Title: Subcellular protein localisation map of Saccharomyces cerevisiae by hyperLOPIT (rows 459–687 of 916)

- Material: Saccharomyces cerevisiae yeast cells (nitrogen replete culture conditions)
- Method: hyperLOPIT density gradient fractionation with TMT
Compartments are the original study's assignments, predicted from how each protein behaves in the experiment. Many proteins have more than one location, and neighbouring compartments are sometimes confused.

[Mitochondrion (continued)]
{"gene": "MCX1", "name": "ATP-dependent clpX-like chaperone, mitochondrial", "note": ""}
{"gene": "MDH1", "name": "Malate dehydrogenase, mitochondrial", "note": ""}
{"gene": "MDJ1", "name": "DnaJ homolog 1, mitochondrial", "note": ""}
{"gene": "MDM35", "name": "Mitochondrial distribution and morphology protein 35", "note": ""}
{"gene": "MDM38", "name": "Mitochondrial distribution and morphology protein 38", "note": ""}
{"gene": "MEF1", "name": "Elongation factor G, mitochondrial", "note": ""}
{"gene": "MGE1", "name": "GrpE protein homolog, mitochondrial", "note": ""}
{"gene": "MGM101", "name": "Mitochondrial genome maintenance protein MGM101", "note": ""}
{"gene": "MGR1", "name": "Mitochondrial inner membrane i-AAA protease supercomplex subunit MGR1", "note": ""}
{"gene": "MGR3", "name": "Mitochondrial inner membrane i-AAA protease supercomplex subunit MGR3", "note": ""}
{"gene": "MIA40", "name": "Mitochondrial intermembrane space import and assembly protein 40", "note": ""}
{"gene": "MIC10", "name": "MICOS complex subunit MIC10", "note": ""}
{"gene": "MIC19", "name": "MICOS complex subunit MIC19", "note": ""}
{"gene": "MIC27", "name": "MICOS complex subunit MIC27", "note": ""}
{"gene": "MIC60", "name": "MICOS complex subunit MIC60", "note": ""}
{"gene": "MIR1", "name": "Mitochondrial phosphate carrier protein", "note": ""}
{"gene": "MIS1", "name": "C-1-tetrahydrofolate synthase, mitochondrial", "note": ""}
{"gene": "MIX17", "name": "Mitochondrial intermembrane space cysteine motif-containing protein MIX17", "note": ""}
{"gene": "MMF1", "name": "Protein MMF1, mitochondrial", "note": ""}
{"gene": "MNP1", "name": "Large ribosomal subunit protein bL12m", "note": ""}
{"gene": "MRP4", "name": "Small ribosomal subunit protein uS2m", "note": ""}
{"gene": "MRPL17", "name": "Large ribosomal subunit protein mL46", "note": ""}
{"gene": "MRPL19", "name": "Large ribosomal subunit protein uL11m", "note": ""}
{"gene": "MRPL3", "name": "Large ribosomal subunit protein mL44", "note": ""}
{"gene": "MSS116", "name": "ATP-dependent RNA helicase MSS116, mitochondrial", "note": ""}
{"gene": "MSS51", "name": "Protein MSS51, mitochondrial", "note": ""}
{"gene": "NAM9", "name": "Small ribosomal subunit protein uS4m", "note": ""}
{"gene": "NDE1", "name": "External NADH-ubiquinone oxidoreductase 1, mitochondrial", "note": ""}
{"gene": "NDI1", "name": "Rotenone-insensitive NADH-ubiquinone oxidoreductase, mitochondrial", "note": ""}
{"gene": "NFS1", "name": "Cysteine desulfurase, mitochondrial", "note": ""}
{"gene": "NFU1", "name": "NifU-like protein, mitochondrial", "note": ""}
{"gene": "NUC1", "name": "Mitochondrial nuclease", "note": ""}
{"gene": "ODC2", "name": "Mitochondrial 2-oxodicarboxylate carrier 2", "note": ""}
{"gene": "OM45", "name": "Mitochondrial outer membrane protein OM45", "note": ""}
{"gene": "PAM16", "name": "Mitochondrial import inner membrane translocase subunit TIM16", "note": ""}
{"gene": "PAM18", "name": "Mitochondrial import inner membrane translocase subunit TIM14", "note": ""}
{"gene": "PDA1", "name": "Pyruvate dehydrogenase E1 component subunit alpha, mitochondrial", "note": ""}
{"gene": "PDB1", "name": "Pyruvate dehydrogenase E1 component subunit beta, mitochondrial", "note": ""}
{"gene": "PDX1", "name": "Pyruvate dehydrogenase complex protein X component, mitochondrial", "note": ""}
{"gene": "PET9", "name": "ADP,ATP carrier protein 2", "note": ""}
{"gene": "PHB1", "name": "Prohibitin-1", "note": ""}
{"gene": "PHB2", "name": "Prohibitin-2", "note": ""}
{"gene": "PIM1", "name": "Lon protease homolog, mitochondrial", "note": ""}
{"gene": "PRX1", "name": "Peroxiredoxin PRX1, mitochondrial", "note": ""}
{"gene": "PSD1", "name": "Phosphatidylserine decarboxylase proenzyme 1, mitochondrial", "note": ""}
{"gene": "PTC7", "name": "Protein phosphatase 2C homolog 7, mitochondrial", "note": ""}
{"gene": "PUT2", "name": "Delta-1-pyrroline-5-carboxylate dehydrogenase, mitochondrial", "note": ""}
{"gene": "QCR2", "name": "Cytochrome b-c1 complex subunit 2, mitochondrial", "note": ""}
{"gene": "QCR8", "name": "Cytochrome b-c1 complex subunit 8, mitochondrial", "note": ""}
{"gene": "RDL2", "name": "Thiosulfate sulfurtransferase RDL2, mitochondrial", "note": ""}
{"gene": "RIM1", "name": "Single-stranded DNA-binding protein RIM1, mitochondrial", "note": ""}
{"gene": "RIP1", "name": "Cytochrome b-c1 complex subunit Rieske, mitochondrial", "note": ""}
{"gene": "RSM23", "name": "Small ribosomal subunit protein mS29", "note": ""}
{"gene": "RSM28", "name": "Small ribosomal subunit protein mS46", "note": ""}
{"gene": "SAM50", "name": "Sorting assembly machinery 50 kDa subunit", "note": ""}
{"gene": "SDH1", "name": "Succinate dehydrogenase [ubiquinone] flavoprotein subunit, mitochondrial", "note": ""}
{"gene": "SDH2", "name": "Succinate dehydrogenase [ubiquinone] iron-sulfur subunit, mitochondrial", "note": ""}
{"gene": "SDH3", "name": "Succinate dehydrogenase [ubiquinone] cytochrome b subunit, mitochondrial", "note": ""}
{"gene": "SHM1", "name": "Serine hydroxymethyltransferase, mitochondrial", "note": ""}
{"gene": "SOD2", "name": "Superoxide dismutase [Mn], mitochondrial", "note": ""}
{"gene": "SSC1", "name": "Import motor subunit, mitochondrial", "note": ""}
{"gene": "SSQ1", "name": "Iron-sulfur cluster biogenesis chaperone, mitochondrial", "note": ""}
{"gene": "TIM10", "name": "Mitochondrial import inner membrane translocase subunit TIM10", "note": ""}
{"gene": "TIM11", "name": "ATP synthase subunit e, mitochondrial", "note": ""}
{"gene": "TIM13", "name": "Mitochondrial import inner membrane translocase subunit TIM13", "note": ""}
{"gene": "TIM21", "name": "Mitochondrial import inner membrane translocase subunit TIM21", "note": ""}
{"gene": "TIM23", "name": "Mitochondrial import inner membrane translocase subunit TIM23", "note": ""}
{"gene": "TIM44", "name": "Mitochondrial import inner membrane translocase subunit TIM44", "note": ""}
{"gene": "TIM50", "name": "Mitochondrial import inner membrane translocase subunit TIM50", "note": ""}
{"gene": "TIM9", "name": "Mitochondrial import inner membrane translocase subunit TIM9", "note": ""}
{"gene": "TOM20", "name": "Mitochondrial import receptor subunit TOM20", "note": ""}
{"gene": "TOM22", "name": "Mitochondrial import receptor subunit TOM22", "note": ""}
{"gene": "TOM40", "name": "Mitochondrial import receptor subunit TOM40", "note": ""}
{"gene": "TRX3", "name": "Thioredoxin-3, mitochondrial", "note": ""}
{"gene": "UGO1", "name": "Mitochondrial fusion and transport protein UGO1", "note": ""}
{"gene": "XDJ1", "name": "DnaJ protein homolog XDJ1", "note": ""}
{"gene": "YFH1", "name": "Frataxin homolog, mitochondrial", "note": ""}
{"gene": "YHM2", "name": "Citrate/oxoglutarate carrier protein", "note": ""}
{"gene": "YKR070W", "name": "Mitochondrial hydrolase YKR070W", "note": ""}
{"gene": "YLH47", "name": "LETM1 domain-containing protein YLH47, mitochondrial", "note": ""}
{"gene": "YMC1", "name": "Mitochondrial glycine transporter YMC1", "note": ""}
{"gene": "YME1", "name": "Mitochondrial inner membrane i-AAA protease supercomplex subunit YME1", "note": ""}
{"gene": "YMR31", "name": "Alpha-ketoglutarate dehydrogenase subunit 4, mitochondrial", "note": ""}
{"gene": "YOR020W-A", "name": "Uncharacterized protein YOR020W-A", "note": ""}
{"gene": "YPR010C-A", "name": "UPF0495 protein YPR010C-A", "note": "UniProt's location: cytoplasm and membrane"}
{"gene": "YSC83", "name": "UPF0744 protein YSC83", "note": ""}
{"gene": "YTA12", "name": "Mitochondrial inner membrane m-AAA protease component YTA12", "note": ""}

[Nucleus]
{"gene": "ACK1", "protein name": "Activator of C kinase protein 1", "note": ""}
{"gene": "ARP8", "protein name": "Actin-like protein ARP8", "note": ""}
{"gene": "ARP9", "protein name": "Actin-like protein ARP9", "note": ""}
{"gene": "ATP11", "protein name": "Protein ATP11, mitochondrial", "note": "UniProt's location: mitochondrion"}
{"gene": "BDF1", "protein name": "Bromodomain-containing factor 1", "note": ""}
{"gene": "BFR2", "protein name": "Protein BFR2", "note": ""}
{"gene": "BIM1", "protein name": "Protein BIM1", "note": "UniProt's location: cytoplasm and cytoskeleton"}
{"gene": "BMS1", "protein name": "Ribosome biogenesis protein BMS1", "note": ""}
{"gene": "BNI1", "protein name": "Protein BNI1", "note": "UniProt's location: cell membrane and cell projection"}
{"gene": "BRR2", "protein name": "Pre-mRNA-splicing helicase BRR2", "note": ""}
{"gene": "BUD13", "protein name": "Pre-mRNA-splicing factor CWC26", "note": ""}
{"gene": "BUD21", "protein name": "U3 small nucleolar RNA-associated protein 16", "note": ""}
{"gene": "CDC73", "protein name": "Cell division control protein 73", "note": ""}
{"gene": "CDC9", "protein name": "DNA ligase 1", "note": ""}
{"gene": "CET1", "protein name": "mRNA-capping enzyme subunit beta", "note": ""}
{"gene": "CMS1", "protein name": "Protein CMS1", "note": ""}
{"gene": "DBP10", "protein name": "ATP-dependent RNA helicase DBP10", "note": ""}
{"gene": "DBP3", "protein name": "ATP-dependent RNA helicase DBP3", "note": ""}
{"gene": "DBP8", "protein name": "ATP-dependent RNA helicase DBP8", "note": ""}
{"gene": "DBP9", "protein name": "ATP-dependent RNA helicase DBP9", "note": ""}
{"gene": "DHH1", "protein name": "ATP-dependent RNA helicase DHH1", "note": "UniProt's location: cytoplasm and p-body"}
{"gene": "DIG1", "protein name": "Down-regulator of invasive growth 1", "note": ""}
{"gene": "DIP2", "protein name": "U3 small nucleolar RNA-associated protein 12", "note": ""}
{"gene": "DOT5", "protein name": "Peroxiredoxin DOT5", "note": ""}
{"gene": "DPB4", "protein name": "DNA polymerase epsilon subunit D", "note": ""}
{"gene": "DST1", "protein name": "Transcription elongation factor S-II", "note": ""}
{"gene": "EAF3", "protein name": "Chromatin modification-related protein EAF3", "note": ""}
{"gene": "EAP1", "protein name": "Protein EAP1", "note": "UniProt's location: cytoplasm"}
{"gene": "ECM16", "protein name": "Probable ATP-dependent RNA helicase DHR1", "note": ""}
{"gene": "EDC3", "protein name": "Enhancer of mRNA-decapping protein 3", "note": "UniProt's location: cytoplasm and p-body"}
{"gene": "EMG1", "protein name": "Ribosomal RNA small subunit methyltransferase NEP1", "note": ""}
{"gene": "ENP2", "protein name": "Ribosome biogenesis protein ENP2", "note": ""}
{"gene": "ERB1", "protein name": "Ribosome biogenesis protein ERB1", "note": ""}
{"gene": "ESC1", "protein name": "Silent chromatin protein ESC1", "note": ""}
{"gene": "ESF1", "protein name": "Pre-rRNA-processing protein ESF1", "note": ""}
{"gene": "EXO84", "protein name": "Exocyst complex component EXO84", "note": "UniProt's location: cytoplasmic vesicle and secretory vesicle"}
{"gene": "FOL1", "protein name": "Folic acid synthesis protein FOL1", "note": "UniProt's location: mitochondrion"}
{"gene": "FPR3", "protein name": "Peptidyl-prolyl cis-trans isomerase", "note": ""}
{"gene": "FPR4", "protein name": "FK506-binding protein 4", "note": ""}
{"gene": "FUN30", "protein name": "ATP-dependent helicase FUN30", "note": ""}
{"gene": "GAL11", "protein name": "Mediator of RNA polymerase II transcription subunit 15", "note": ""}
{"gene": "GAT1", "protein name": "Transcriptional regulatory protein GAT1", "note": ""}
{"gene": "GBP2", "protein name": "Serine/arginine (SR)-type shuttling mRNA binding protein GBP2", "note": ""}
{"gene": "HEL2", "protein name": "E3 ubiquitin-protein ligase HEL2", "note": "UniProt's location: cytoplasm"}
{"gene": "HRB1", "protein name": "Serine/arginine (SR)-type shuttling mRNA binding protein HRB1", "note": ""}
{"gene": "HSF1", "protein name": "Heat shock transcription factor", "note": ""}
{"gene": "IES1", "protein name": "Ino eighty subunit 1", "note": ""}
{"gene": "IMH1", "protein name": "Golgin IMH1", "note": "UniProt's location: cytoplasm and Golgi"}
{"gene": "IMP4", "protein name": "U3 small nucleolar ribonucleoprotein protein IMP4", "note": ""}
{"gene": "IPI3", "protein name": "Pre-rRNA-processing protein IPI3", "note": ""}
{"gene": "ISW1", "protein name": "ISWI chromatin-remodeling complex ATPase ISW1", "note": ""}
{"gene": "IXR1", "protein name": "Intrastrand cross-link recognition protein", "note": ""}
{"gene": "JIP5", "protein name": "WD repeat-containing protein JIP5", "note": ""}
{"gene": "KRE33", "protein name": "RNA cytidine acetyltransferase", "note": ""}
{"gene": "KRI1", "protein name": "Protein KRI1", "note": ""}
{"gene": "KRR1", "protein name": "KRR1 small subunit processome component", "note": ""}
{"gene": "LSM1", "protein name": "LSM1-LSM7 complex subunit LSM1", "note": ""}
{"gene": "LSM12", "protein name": "Protein LSM12", "note": ""}
{"gene": "LSM2", "protein name": "LSM complex subunit LSM2", "note": ""}
{"gene": "MAK16", "protein name": "Protein MAK16", "note": ""}
{"gene": "MAK5", "protein name": "ATP-dependent RNA helicase MAK5", "note": ""}
{"gene": "MDS3", "protein name": "Negative regulator of sporulation MDS3", "note": "UniProt's location: cytoplasm"}
{"gene": "MDV1", "protein name": "Mitochondrial division protein 1", "note": "UniProt's location: mitochondrion"}
{"gene": "MPP10", "protein name": "U3 small nucleolar RNA-associated protein MPP10", "note": ""}
{"gene": "MRD1", "protein name": "Multiple RNA-binding domain-containing protein 1", "note": ""}
{"gene": "MRT4", "protein name": "Ribosome assembly factor MRT4", "note": ""}
{"gene": "MSH2", "protein name": "DNA mismatch repair protein MSH2", "note": ""}
{"gene": "MTR4", "protein name": "ATP-dependent RNA helicase DOB1", "note": ""}
{"gene": "NAN1", "protein name": "NET1-associated nuclear protein 1", "note": ""}
{"gene": "NET1", "protein name": "Nucleolar protein NET1", "note": ""}
{"gene": "NHP6A", "protein name": "Non-histone chromosomal protein 6A", "note": ""}
{"gene": "NHP6B", "protein name": "Non-histone chromosomal protein 6B", "note": ""}
{"gene": "NIC96", "protein name": "Nucleoporin NIC96", "note": ""}
{"gene": "NIP7", "protein name": "60S ribosome subunit biogenesis protein NIP7", "note": ""}
{"gene": "NMD2", "protein name": "Nonsense-mediated mRNA decay protein 2", "note": "UniProt's location: cytoplasm"}
{"gene": "NOC2", "protein name": "Nucleolar complex protein 2", "note": ""}
{"gene": "NOP1", "protein name": "rRNA 2'-O-methyltransferase fibrillarin", "note": ""}
{"gene": "NOP14", "protein name": "Nucleolar complex protein 14", "note": ""}
{"gene": "NOP15", "protein name": "Ribosome biogenesis protein 15", "note": ""}
{"gene": "NOP16", "protein name": "Nucleolar protein 16", "note": ""}
{"gene": "NOP2", "protein name": "25S rRNA (cytosine(2870)-C(5))-methyltransferase", "note": ""}
{"gene": "NOP4", "protein name": "Nucleolar protein 4", "note": ""}
{"gene": "NOP56", "protein name": "Nucleolar protein 56", "note": ""}
{"gene": "NOP7", "protein name": "Pescadillo homolog", "note": ""}
{"gene": "NOP9", "protein name": "Nucleolar protein 9", "note": ""}
{"gene": "NPL6", "protein name": "Chromatin structure-remodeling complex subunit RSC7", "note": ""}
{"gene": "NSA1", "protein name": "Ribosome biogenesis protein NSA1", "note": ""}
{"gene": "NSP1", "protein name": "Nucleoporin NSP1", "note": ""}
{"gene": "NSR1", "protein name": "Nuclear localization sequence-binding protein", "note": ""}
{"gene": "NUG1", "protein name": "Nuclear GTP-binding protein NUG1", "note": ""}
{"gene": "NUP116", "protein name": "Nucleoporin NUP116/NSP116", "note": ""}
{"gene": "NUP133", "protein name": "Nucleoporin NUP133", "note": ""}
{"gene": "NUP145", "protein name": "Nucleoporin NUP145", "note": ""}
{"gene": "NUP57", "protein name": "Nucleoporin NUP57", "note": ""}
{"gene": "NUP60", "protein name": "Nucleoporin NUP60", "note": ""}
{"gene": "NUP82", "protein name": "Nucleoporin NUP82", "note": ""}
{"gene": "NUT1", "protein name": "Mediator of RNA polymerase II transcription subunit 5", "note": ""}
{"gene": "PAT1", "protein name": "Deadenylation-dependent mRNA-decapping factor PAT1", "note": ""}
{"gene": "POL1", "protein name": "DNA polymerase alpha catalytic subunit A", "note": ""}
{"gene": "POL12", "protein name": "DNA polymerase alpha subunit B", "note": ""}
{"gene": "POL2", "protein name": "DNA polymerase epsilon catalytic subunit A", "note": ""}
{"gene": "PRP43", "protein name": "Pre-mRNA-splicing factor ATP-dependent RNA helicase PRP43", "note": ""}
{"gene": "PTA1", "protein name": "Pre-tRNA-processing protein PTA1", "note": ""}
{"gene": "PWP2", "protein name": "Periodic tryptophan protein 2", "note": ""}
{"gene": "RAD27", "protein name": "Flap endonuclease 1", "note": ""}
{"gene": "RAD3", "protein name": "General transcription and DNA repair factor IIH helicase subunit XPD/RAD3", "note": ""}
{"gene": "RCL1", "protein name": "rRNA processing protein RCL1", "note": ""}
{"gene": "RIX7", "protein name": "Ribosome biogenesis ATPase RIX7", "note": ""}
{"gene": "RLP7", "protein name": "Ribosome biogenesis protein RLP7", "note": ""}
{"gene": "RNT1", "protein name": "Ribonuclease 3", "note": ""}
{"gene": "RPA135", "protein name": "DNA-directed RNA polymerase I subunit RPA135", "note": ""}
{"gene": "RPA190", "protein name": "DNA-directed RNA polymerase I subunit RPA190", "note": ""}
{"gene": "RPA34", "protein name": "DNA-directed RNA polymerase I subunit RPA34", "note": ""}
{"gene": "RPA43", "protein name": "DNA-directed RNA polymerase I subunit RPA43", "note": ""}
{"gene": "RPA49", "protein name": "DNA-directed RNA polymerase I subunit RPA49", "note": ""}
{"gene": "RPC19", "protein name": "DNA-directed RNA polymerases I and III subunit RPAC2", "note": ""}
{"gene": "RPC37", "protein name": "DNA-directed RNA polymerase III subunit RPC5", "note": ""}
{"gene": "RPC40", "protein name": "DNA-directed RNA polymerases I and III subunit RPAC1", "note": ""}
{"gene": "RPC53", "protein name": "DNA-directed RNA polymerase III subunit RPC4", "note": ""}
{"gene": "RPO26", "protein name": "DNA-directed RNA polymerases I, II, and III subunit RPABC2", "note": ""}
{"gene": "RQT4", "protein name": "RQC trigger complex subunit RQT4", "note": "UniProt's location: cytoplasm and cytosol"}
{"gene": "RRB1", "protein name": "Ribosome assembly protein RRB1", "note": ""}
{"gene": "RRP14", "protein name": "Ribosomal RNA-processing protein 14", "note": ""}
{"gene": "RRP15", "protein name": "Ribosomal RNA-processing protein 15", "note": ""}
{"gene": "RRP17", "protein name": "Ribosomal RNA-processing protein 17", "note": ""}
{"gene": "RRP3", "protein name": "ATP-dependent rRNA helicase RRP3", "note": ""}
{"gene": "RRP6", "protein name": "Exosome complex exonuclease RRP6", "note": ""}
{"gene": "RSA4", "protein name": "Ribosome assembly protein 4", "note": ""}
{"gene": "RSC1", "protein name": "Chromatin structure-remodeling complex subunit RSC1", "note": ""}
{"gene": "RSC8", "protein name": "Chromatin structure-remodeling complex protein RSC8", "note": ""}
{"gene": "RSC9", "protein name": "Chromatin structure-remodeling complex subunit RSC9", "note": ""}
{"gene": "SAS10", "protein name": "Something about silencing protein 10", "note": ""}
{"gene": "SCC2", "protein name": "Sister chromatid cohesion protein 2", "note": ""}
{"gene": "SDA1", "protein name": "Protein SDA1", "note": ""}
{"gene": "SGD1", "protein name": "Suppressor of glycerol defect protein 1", "note": ""}
{"gene": "SIR2", "protein name": "NAD-dependent histone deacetylase SIR2", "note": ""}
{"gene": "SMC3", "protein name": "Structural maintenance of chromosomes protein 3", "note": ""}
{"gene": "SNU13", "protein name": "13 kDa ribonucleoprotein-associated protein", "note": ""}
{"gene": "SPB1", "protein name": "27S pre-rRNA (guanosine(2922)-2'-O)-methyltransferase", "note": ""}
{"gene": "SPN1", "protein name": "Transcription factor SPN1", "note": ""}
{"gene": "SPT15", "protein name": "TATA-box-binding protein", "note": ""}
{"gene": "SPT5", "protein name": "Transcription elongation factor SPT5", "note": ""}